== Ubiquitin carboxyl-terminal hydrolase isozyme L1 (UCHL1), Bos taurus ==

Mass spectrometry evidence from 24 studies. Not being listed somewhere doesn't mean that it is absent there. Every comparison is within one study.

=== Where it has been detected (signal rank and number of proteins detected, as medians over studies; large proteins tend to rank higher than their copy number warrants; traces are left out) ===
vitreous humor; rank 25 of 1200 (1 study)
anterior pituitary; rank 57 of 3800 (1 study)
oocytes; rank 25 of 700 (2 studies, 19 to 31)
cumulus cells; rank 60 of 2100 (1 study)
cerebral cortex; rank 58 of 1200 (1 study)
endometrial epithelial cells; rank 74 of 1700 (1 study)
corpus luteum; rank 100 of 1700 (1 study)
arcuate nucleus; rank 210 of 4300 (1 study)
4-6 cell embryo; rank 160 of 1600 (1 study)
8-12 cell embryo; rank 160 of 1600 (1 study)
testis; rank 300 of 4400 (1 study)
embryo; rank 240 of 1700 (1 study)
granulosa cells; rank 460 of 4100 (1 study)
blastocyst; rank 450 of 2200 (2 studies, 310 to 580)
kidney; rank 840 of 5200 (1 study)
sperm; rank 490 of 1700 (3 studies, 370 to 770)
skeletal muscle; rank 370 of 940 (1 study)
submandibular gland; rank 1100 of 3100 (1 study)

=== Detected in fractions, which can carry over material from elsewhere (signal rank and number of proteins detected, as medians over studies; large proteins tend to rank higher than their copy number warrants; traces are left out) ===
lens cortex, soluble fraction; rank 40 of 710 (1 study)
vitreous humor, extracellular vesicles; rank 84 of 970 (1 study)
rod outer segments, membranes; rank 240 of 2900 (1 study)
lens cortex, insoluble fraction; rank 220 of 1200 (1 study)
seminal plasma, extracellular vesicles; rank 270 of 1800 (1 study)

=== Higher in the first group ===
primary bovine myoblast lines derived from skeletal muscle and expanded in culture | conventional differentiation medium vs undifferentiated myoblasts in myoblast medium | 1.9x (n=2)

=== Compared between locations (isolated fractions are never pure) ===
soluble fraction of lens cortex fiber cells from bovine lenses | outer cortex region 1 vs outer cortex region 2 | 1.5x lower (n=4)
insoluble fraction of lens cortex fiber cells from bovine lenses | outer cortex region 2 vs inner cortex | 1.7x lower (n=4)
Bos taurus decellularized extracellular matrix | ovarian cortex vs ovarian medulla | 1.9x higher (n=10)